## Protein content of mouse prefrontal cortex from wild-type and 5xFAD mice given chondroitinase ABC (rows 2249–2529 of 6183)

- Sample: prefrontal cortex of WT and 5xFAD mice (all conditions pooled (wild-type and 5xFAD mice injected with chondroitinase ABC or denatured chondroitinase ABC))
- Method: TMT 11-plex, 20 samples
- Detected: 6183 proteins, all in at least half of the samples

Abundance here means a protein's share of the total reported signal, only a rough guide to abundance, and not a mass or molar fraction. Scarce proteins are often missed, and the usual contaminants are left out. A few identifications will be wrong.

- Habp4 – Intracellular hyaluronan-binding protein 4 | 120 ppm
- Reps2 – RalBP1-associated Eps domain-containing protein 2 | 120 ppm
- Ppp6c – Serine/threonine-protein phosphatase 6 catalytic subunit | 110 ppm
- Chid1 – Chitinase domain-containing protein 1 | 110 ppm
- Xpnpep3 – Xaa-Pro aminopeptidase 3 | 110 ppm
- Nudt3 – Diphosphoinositol polyphosphate phosphohydrolase 1 | 110 ppm
- Pakap – PALM2-AKAP2 fusion protein | 110 ppm
- Agfg1 – Arf-GAP domain and FG repeat-containing protein 1 | 110 ppm
- Bckdha – 2-oxoisovalerate dehydrogenase subunit alpha | 110 ppm
- Rasa1 – RAS p21 protein activator 1 | 110 ppm
- Mms19 – MMS19 nucleotide excision repair protein homolog | 110 ppm
- Fcsk – L-fucose kinase | 110 ppm
- Slc17a6 – Vesicular glutamate transporter 2 | 110 ppm
- Gng7 – Guanine nucleotide-binding protein G(I)/G(S)/G(O) subunit gamma-7 | 110 ppm
- Eif4e – Uncharacterized protein | 110 ppm
- C1qa – Complement C1q subcomponent subunit A | 110 ppm
- Cuta – Protein CutA | 110 ppm
- Pitpnb – Phosphatidylinositol transfer protein beta isoform | 110 ppm
- Rb1cc1 – RB1-inducible coiled-coil protein 1 | 110 ppm
- Dnajb1 – J domain-containing protein | 110 ppm
- Acin1 – Apoptotic chromatin condensation inducer in the nucleus | 110 ppm
- Fkbp3 – Peptidyl-prolyl cis-trans isomerase FKBP3 | 110 ppm
- Prpf31 – U4/U6 small nuclear ribonucleoprotein Prp31 | 110 ppm
- Scrn3 – Secernin-3 | 110 ppm
- Itm2b – Integral membrane protein 2B | 110 ppm
- Agpat4 – 1-acyl-sn-glycerol-3-phosphate acyltransferase delta | 110 ppm
- Eml1 – Echinoderm microtubule-associated protein-like 1 | 110 ppm
- Islr2 – Immunoglobulin superfamily-containing leucine-rich repeat protein 2 | 110 ppm
- Ggps1 – Uncharacterized protein | 110 ppm
- Gja1 – Gap junction protein | 110 ppm
- Cst3 – Cystatin domain-containing protein | 110 ppm
- Atad1 – Outer mitochondrial transmembrane helix translocase | 110 ppm
- Pabpc4 – Polyadenylate-binding protein | 110 ppm
- Arhgap39 – Rho GTPase-activating protein 39 | 110 ppm
- Ap1s1 – AP-1 complex subunit sigma-1A | 110 ppm
- Bag5 – BAG family molecular chaperone regulator 5 | 110 ppm
- Adcy1 – Adenylate cyclase type 1 | 110 ppm
- Grcc10 – Protein C10 | 110 ppm
- Scn1a – Sodium channel protein type 1 subunit alpha | 110 ppm
- PSME2b – PA28 beta subunit | 110 ppm
- Ahnak2 – AHNAK nucleoprotein 2 | 110 ppm
- Timm8a1 – Mitochondrial import inner membrane translocase subunit Tim8 A | 110 ppm
- Rps16 – Rps16 protein | 110 ppm
- Cdc5l – Uncharacterized protein | 110 ppm
- Vamp7 – Vesicle-associated membrane protein 7 | 110 ppm
- Xpot – Exportin-T | 110 ppm
- Dap3 – 28S ribosomal protein S29, mitochondrial | 110 ppm
- Lcmt1 – Leucine carboxyl methyltransferase 1 | 110 ppm
- Arl1 – ADP-ribosylation factor-like protein 1 | 110 ppm
- Rps25 – 40S ribosomal protein S25 | 110 ppm
- Entpd2 – Ectonucleoside triphosphate diphosphohydrolase 2 | 110 ppm
- Ppp1r1a – Protein phosphatase 1 regulatory subunit 1A | 110 ppm
- Mdp1 – Magnesium-dependent phosphatase 1 | 110 ppm
- Hint3 – Adenosine 5'-monophosphoramidase HINT3 | 110 ppm
- Rpl36 – Large ribosomal subunit protein eL36 | 110 ppm
- Hbs1l – HBS1-like protein | 110 ppm
- Bclaf1 – Bcl-2-associated transcription factor 1 | 110 ppm
- Vamp1 – Vesicle-associated membrane protein 1 | 110 ppm
- Ero1a – Ero1l protein | 110 ppm
- Ppp2r5c – MKIAA0044 protein | 110 ppm
- Babam2 – BRISC and BRCA1-A complex member 2 | 110 ppm
- Htra1 – Serine protease HTRA1 | 110 ppm
- Hook3 – Hook homolog 3 (Drosophila) | 110 ppm
- Drg1 – Developmentally-regulated GTP-binding protein 1 | 110 ppm
- Hectd3 – E3 ubiquitin-protein ligase HECTD3 | 110 ppm
- Cdh10 – Cadherin-10 | 110 ppm
- Cbx5 – Chromobox protein homolog 5 | 110 ppm
- Mctp1 – Multiple C2 and transmembrane domain-containing protein 1 | 110 ppm
- Prodh – Proline dehydrogenase 1, mitochondrial | 110 ppm
- Trappc6b – Trafficking protein particle complex subunit 6B | 110 ppm
- TIAM2 – TIAM2 | 110 ppm
- Mdga2 – Mdga2 protein | 110 ppm
- Srsf7 – Serine/arginine-rich splicing factor 7 | 110 ppm
- Ralbp1 – RalA-binding protein 1 | 110 ppm
- Abhd10 – Palmitoyl-protein thioesterase ABHD10, mitochondrial | 110 ppm
- Gbp2 – GB1/RHD3-type G domain-containing protein | 110 ppm
- Cacna2d2 – Voltage-dependent calcium channel alpha2/delta-2 transcript variant 2 | 110 ppm
- Tnc – Tenascin | 110 ppm
- Pgm2 – Phosphopentomutase | 110 ppm
- Rpl9 – 60S ribosomal protein L9 | 110 ppm, detected in 10 of 20
- Hint1 – Adenosine 5'-monophosphoramidase HINT1 | 110 ppm
- Top1 – DNA topoisomerase 1 | 110 ppm
- Katnb1 – Katanin p80 WD40 repeat-containing subunit B1 | 110 ppm
- Vtn – Vitronectin | 110 ppm
- Ppp1r12c – Protein phosphatase 1 regulatory subunit 12C | 110 ppm
- Ftl1 – Ferritin | 110 ppm
- Grpel1 – GrpE protein homolog 1, mitochondrial | 110 ppm
- Adar – Double-stranded RNA-specific adenosine deaminase | 110 ppm
- Nsmf – NMDA receptor synaptonuclear-signaling and neuronal migration factor | 110 ppm
- Mobp – Myelin-associated oligodendrocyte basic protein | 110 ppm
- Rhot1 – Mitochondrial Rho GTPase 1 | 110 ppm
- Fam234b – Protein FAM234B | 110 ppm
- Doc2a – Double C2-like domain-containing protein alpha | 110 ppm
- Prkag1 – 5'-AMP-activated protein kinase subunit gamma-1 | 110 ppm
- Abcb8 – Mitochondrial potassium channel ATP-binding subunit | 110 ppm
- Lzts1 – Leucine zipper, putative tumor suppressor 1 | 110 ppm
- Spast – Spastin | 110 ppm
- Pgam2 – Phosphoglycerate mutase | 110 ppm
- Tex2 – Testis-expressed protein 2 | 110 ppm
- Als2 – Alsin | 110 ppm
- Kcnd2 – A-type voltage-gated potassium channel KCND2 | 110 ppm
- Serpinc1 – Antithrombin-III | 110 ppm
- Slc4a8 – Electroneutral sodium bicarbonate exchanger 1 | 110 ppm
- Rexo2 – Oligoribonuclease, mitochondrial | 110 ppm
- Hnrnpab – S1 protein D2 | 110 ppm
- Zc3h15 – Zinc finger CCCH domain-containing protein 15 | 110 ppm
- Sh3bgrl2 – SH3 domain-binding glutamic acid-rich-like protein | 110 ppm
- Enoph1 – Enolase-phosphatase E1 | 110 ppm
- Ces1c – Carboxylesterase 1C | 110 ppm
- Iscu – Iron-sulfur cluster assembly enzyme ISCU | 110 ppm
- Evl – Ena/VASP-like protein | 110 ppm
- Map7 – Ensconsin | 110 ppm
- Ppm1g – Protein phosphatase 1G | 110 ppm
- Pnpt1 – Polyribonucleotide nucleotidyltransferase 1, mitochondrial | 110 ppm
- Abraxas2 – BRISC complex subunit Abraxas 2 | 110 ppm
- Atp5k – ATP synthase subunit e, mitochondrial | 110 ppm
- Akap10 – A-kinase anchor protein 10, mitochondrial | 110 ppm
- Tubb4b – Tubulin beta-4B chain | 110 ppm
- Ppif – Peptidyl-prolyl cis-trans isomerase F, mitochondrial | 110 ppm
- Ntng1 – Netrin-G1 | 110 ppm
- Txndc12 – Thioredoxin domain-containing protein 12 | 110 ppm
- Capns1 – Calpain small subunit 1 | 110 ppm
- Reep1 – Receptor expression-enhancing protein 1 | 110 ppm
- Ltn1 – E3 ubiquitin-protein ligase listerin | 110 ppm
- Pfas – Phosphoribosylformylglycinamidine synthase | 110 ppm
- Grn – Uncharacterized protein | 110 ppm
- Praf2 – PRA1 family protein 2 | 110 ppm
- Cdc16 – Cell division cycle protein 16 homolog | 110 ppm
- Snrpd3 – Small nuclear ribonucleoprotein Sm D3 | 110 ppm
- Ptgds – Prostaglandin-H2 D-isomerase | 110 ppm
- Rpl15 – Ribosomal protein L15 | 110 ppm
- Washc4 – WASH complex subunit 4 | 110 ppm
- Ociad2 – OCIA domain-containing protein 2 | 110 ppm
- Vps36 – Vacuolar protein-sorting-associated protein 36 | 110 ppm
- Atg9a – Autophagy-related protein 9 | 110 ppm
- Ubr2 – E3 ubiquitin-protein ligase | 110 ppm
- Gapdh – Glyceraldehyde-3-phosphate dehydrogenase | 110 ppm, detected in 10 of 20
- Glmn – Glomulin | 110 ppm
- Gm20431 – Predicted gene 20431 | 110 ppm
- Nbas – Neuroblastoma-amplified sequence | 110 ppm
- Prkaa2 – 5'-AMP-activated protein kinase catalytic subunit alpha-2 | 110 ppm
- Slc25a10 – Mitochondrial dicarboxylate carrier | 110 ppm
- Kcna2 – Potassium voltage-gated channel subfamily A member 2 | 110 ppm
- Sytl2 – Synaptotagmin-like protein 2 | 110 ppm
- Tbcc – Tubulin-folding cofactor C | 110 ppm
- Jpt1 – Jupiter microtubule associated homolog 1 | 110 ppm
- Atcay – Caytaxin | 110 ppm
- Wasf3 – Wiskott-Aldrich syndrome protein family member | 110 ppm
- Polr2b – DNA-directed RNA polymerase II subunit RPB2 | 110 ppm
- Cdk17 – Cyclin-dependent kinase 17 | 110 ppm
- Mcf2l – Guanine nucleotide exchange factor DBS | 110 ppm
- Eef1e1 – Eukaryotic translation elongation factor 1 epsilon-1 | 110 ppm
- Tsg101 – Tumor susceptibility gene 101 protein | 100 ppm
- Cplx3 – Complexin-3 | 100 ppm
- Mtmr12 – Myotubularin-related protein 12 | 100 ppm
- Ddx19b – RNA helicase | 100 ppm
- Speg – Striated muscle-specific serine/threonine-protein kinase | 100 ppm
- Anapc1 – Anaphase-promoting complex subunit 1 | 100 ppm
- Clstn3 – Calsyntenin-3 | 100 ppm
- Tmed9 – Transmembrane emp24 domain-containing protein 9 | 100 ppm
- Fnbp1l – Formin-binding protein 1-like | 100 ppm
- Pbdc1 – Protein PBDC1 | 100 ppm
- Gspt1 – Eukaryotic peptide chain release factor GTP-binding subunit ERF3A | 100 ppm
- Exog – Nuclease EXOG, mitochondrial | 100 ppm
- Pgbd5 – PiggyBac transposable element-derived protein 5 | 100 ppm
- Jakmip2 – Janus kinase and microtubule-interacting protein 2 | 100 ppm
- Ppm1f – Protein phosphatase 1F | 100 ppm
- Tacc1 – Transforming acidic coiled-coil-containing protein 1 | 100 ppm
- Msra – Mitochondrial peptide methionine sulfoxide reductase | 100 ppm
- Hnrnph3 – Heterogeneous nuclear ribonucleoprotein H3 | 100 ppm
- Amer2 – APC membrane recruitment protein 2 | 100 ppm
- Pcnp – PEST proteolytic signal-containing nuclear protein | 100 ppm
- Pik3r1 – Phosphatidylinositol 3-kinase regulatory subunit alpha | 100 ppm
- Slitrk1 – SLIT and NTRK-like protein 1 | 100 ppm
- Exoc6 – Exocyst complex component | 100 ppm
- Dzank1 – 6330439K17Rik protein | 100 ppm
- Gcat – 2-amino-3-ketobutyrate coenzyme A ligase, mitochondrial | 100 ppm
- Atp6ap1 – Uncharacterized protein | 100 ppm
- Lztfl1 – Leucine zipper transcription factor-like protein 1 | 100 ppm
- Ythdc2 – 3'-5' RNA helicase YTHDC2 | 100 ppm
- Dgkd – Diacylglycerol kinase delta | 100 ppm
- Ptpn5 – Tyrosine-protein phosphatase non-receptor type 5 | 100 ppm
- Shc3 – SHC-transforming protein 3 | 100 ppm
- Dnajc5 – DnaJ homolog subfamily C member 5 | 100 ppm
- Usp4 – Ubiquitin carboxyl-terminal hydrolase | 100 ppm
- Ehbp1 – EH domain-binding protein 1 | 100 ppm
- Trnt1 – CCA tRNA nucleotidyltransferase 1, mitochondrial | 100 ppm
- Smc3 – Structural maintenance of chromosomes protein 3 | 100 ppm
- Fabp7 – Fatty acid-binding protein, brain | 100 ppm
- Mtx1 – Metaxin | 100 ppm
- Plekha6 – Pleckstrin homology domain-containing family A member 6 | 100 ppm
- Anxa4 – Annexin | 100 ppm
- Gfra2 – GDNF family receptor alpha-2 | 100 ppm
- Raly – RNA-binding protein Raly | 100 ppm
- Clpp – ATP-dependent Clp protease proteolytic subunit | 100 ppm
- Gstp1 – Glutathione S-transferase P 1 | 100 ppm
- Eipr1 – EARP and GARP complex-interacting protein 1 | 100 ppm
- Ubxn2b – UBX domain-containing protein 2B | 100 ppm
- Coa7 – Cytochrome c oxidase assembly factor 7 | 100 ppm
- Acy1 – N-acyl-L-amino-acid amidohydrolase | 100 ppm
- Reep2 – Receptor expression-enhancing protein 2 | 100 ppm
- Ensa – Alpha-endosulfine | 100 ppm
- Pank4 – 4'-phosphopantetheine phosphatase | 100 ppm
- Rpl21 – Large ribosomal subunit protein eL21 | 100 ppm
- Phka1 – Phosphorylase b kinase regulatory subunit | 100 ppm
- Mapk10 – Stress-activated protein kinase JNK | 100 ppm
- Tsr2 – Pre-rRNA-processing protein TSR2 homolog | 100 ppm
- Dctn6 – Dynactin subunit 6 | 100 ppm
- Bag6 – Large proline-rich protein BAG6 | 100 ppm
- Gde1 – Glycerophosphodiester phosphodiesterase 1 | 100 ppm
- Tns1 – Tensin 1 | 100 ppm
- Tubgcp2 – Gamma-tubulin complex component | 100 ppm
- Cd9 – CD9 antigen | 100 ppm
- Znf512 – Zinc finger protein 512 | 100 ppm
- Q7TS98 – Anti-colorectal carcinoma light chain | 100 ppm, detected in 10 of 20
- Dnajb11 – DnaJ homolog subfamily B member 11 | 100 ppm
- Bub3 – Mitotic checkpoint protein BUB3 | 100 ppm
- Dars2 – Aspartate--tRNA ligase, mitochondrial | 100 ppm
- Grik3 – Glutamate receptor ionotropic, kainate 3 | 100 ppm
- Plrg1 – Pleiotropic regulator 1 | 100 ppm
- Raph1 – Ras association (RalGDS/AF-6) and pleckstrin homology domains 1 | 100 ppm
- S100b – Protein S100-B | 100 ppm
- Acyp1 – Acylphosphatase | 100 ppm
- Pten – Phosphatidylinositol-3,4,5-trisphosphate 3-phosphatase | 100 ppm
- Insr – Tyrosine-protein kinase receptor | 100 ppm
- Ate1 – Arginyl-tRNA--protein transferase 1 | 100 ppm
- Nav1 – Neuron navigator 1 | 100 ppm
- Ufd1 – Uncharacterized protein | 100 ppm
- Pycr3 – Pyrroline-5-carboxylate reductase 3 | 100 ppm
- Jam3 – Junctional adhesion molecule C | 100 ppm
- Ctss – Uncharacterized protein | 100 ppm
- Gba2 – Non-lysosomal glucosylceramidase | 100 ppm
- Atxn2l – Ataxin-2-like protein | 100 ppm
- Uchl3 – Ubiquitin carboxyl-terminal hydrolase isozyme L3 | 100 ppm
- Rab24 – Ras-related protein Rab-24 | 100 ppm
- Serpinb9 – Leukocyte elastase inhibitor | 100 ppm
- Adcy2 – Adenylate cyclase type 2 | 100 ppm
- Htra2 – PDZ domain-containing protein | 100 ppm
- Gramd1b – Protein Aster-B | 100 ppm
- Eif2b1 – Translation initiation factor eIF-2B subunit alpha | 100 ppm
- Uap1 – UDP-N-acetylhexosamine pyrophosphorylase | 100 ppm
- Brox – BRO1 domain-containing protein BROX | 100 ppm
- Cyth2 – Cytohesin-2 | 100 ppm
- Eif1ax – Eukaryotic translation initiation factor 1A, X-chromosomal | 100 ppm
- Acbd6 – Acyl-CoA-binding domain-containing protein 6 | 100 ppm
- Syt3 – Synaptotagmin-3 | 100 ppm
- Fibp – Acidic fibroblast growth factor intracellular-binding protein | 100 ppm
- Lgmn – Legumain | 99 ppm
- Rims2 – Regulating synaptic membrane exocytosis 2 | 99 ppm
- Tmx2 – Thioredoxin-related transmembrane protein 2 | 99 ppm
- Nt5c3b – 7-methylguanosine phosphate-specific 5'-nucleotidase | 99 ppm
- Elp4 – Elongator complex protein 4 | 99 ppm
- Rps20 – 40S ribosomal protein S20 | 99 ppm
- Il1rap – Uncharacterized protein | 99 ppm
- Kpna1 – Importin subunit alpha-5 | 99 ppm
- Gbf1 – Golgi-specific brefeldin A-resistance guanine nucleotide exchange factor 1 | 99 ppm
- Ewsr1 – Uncharacterized protein | 99 ppm
- Cherp – Calcium homeostasis endoplasmic reticulum protein | 99 ppm
- Sbds – Ribosome maturation protein SBDS | 99 ppm
- Atp1a4 – Sodium/potassium-transporting ATPase subunit alpha-4 | 99 ppm
- Btbd17 – BTB/POZ domain-containing protein 17 | 99 ppm
- Rab15 – Ras-related protein Rab-15 | 99 ppm
- Pgap1 – GPI inositol-deacylase | 99 ppm
- Camkk1 – Calcium/calmodulin-dependent protein kinase kinase 1 | 99 ppm
- Ddi2 – Protein DDI1 homolog 2 | 99 ppm
- Ago1 – Eif2c1 protein | 98 ppm
- Hdac2 – Histone deacetylase 2 | 98 ppm
- Prxl2b – Prostamide/prostaglandin F synthase | 98 ppm
- Ssbp1 – Single-stranded DNA-binding protein | 98 ppm
- Cend1 – Cell cycle exit and neuronal differentiation protein 1 | 98 ppm
- Kgd4 – Alpha-ketoglutarate dehydrogenase component 4 | 98 ppm
- Hnmt – Histamine N-methyltransferase | 98 ppm
- Uba5 – Ubiquitin-like modifier-activating enzyme 5 | 98 ppm
- Igsf9b – Protein turtle homolog B | 98 ppm
- Nup160 – Nuclear pore complex protein Nup160 | 98 ppm
- Ikbkb – I-kappa-B kinase | 98 ppm
- Ndufaf1 – Complex I intermediate-associated protein 30, mitochondrial | 98 ppm
- Pin1 – Peptidyl-prolyl cis-trans isomerase | 98 ppm
- Nop56 – Nop domain-containing protein | 98 ppm
- Ncln – BOS complex subunit NCLN | 98 ppm
- Chmp5 – Charged multivesicular body protein 5 | 98 ppm